# RHTO_00208 – Short-chain dehydrogenase/reductase SDR family protein, Rhodotorula toruloides

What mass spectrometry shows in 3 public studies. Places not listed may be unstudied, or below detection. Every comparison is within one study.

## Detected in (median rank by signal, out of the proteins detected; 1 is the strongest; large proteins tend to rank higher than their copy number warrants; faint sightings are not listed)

- cultured cells — no. 320 of 2800 (3 studies, 200 to 1600)

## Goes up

- 120 h stationary phase vs 48 h exponential phase, in Rhodotorula toruloides cells grown on xylose in batch bioreactors: 2-fold (n=3)
- 168 h late stationary phase vs 48 h exponential phase, in Rhodotorula toruloides cells grown on xylose in batch bioreactors: 2.6-fold (n=3)

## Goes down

- xylose vs glucose as sole carbon source, in Rhodotorula toruloides CBS 14 cells grown in batch bioreactor cultures under nitrogen limitation: 2.2-fold (n=3)
- xylose vs glucose as carbon source, exponential phase, in Rhodotorula toruloides CCT 7815 cells grown in batch bioreactors in chemically defined mineral medium: 6.2-fold (n=2)